## PC O-31:4

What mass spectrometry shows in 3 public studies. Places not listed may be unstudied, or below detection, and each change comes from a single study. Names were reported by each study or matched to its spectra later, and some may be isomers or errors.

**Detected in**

* whole body (Haemonchus contortus): 1 study
* MIA PaCa-2 cells (Homo sapiens): 1 study
* lung (Mus musculus): 1 study